**CHLRE_09g393954v5 (Uncharacterized protein), Chlamydomonas reinhardtii**

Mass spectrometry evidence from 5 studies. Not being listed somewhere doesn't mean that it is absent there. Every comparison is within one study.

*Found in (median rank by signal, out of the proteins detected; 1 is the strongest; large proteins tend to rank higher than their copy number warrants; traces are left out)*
* cultured cells: no. 2300 of 7100 (3 studies, 1100 to 3200)

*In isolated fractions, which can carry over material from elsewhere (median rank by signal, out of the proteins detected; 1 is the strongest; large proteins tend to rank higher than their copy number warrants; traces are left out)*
* cultured cells, cilia: no. 120 of 820 (1 study)
* cilia: no. 180 of 1100 (1 study)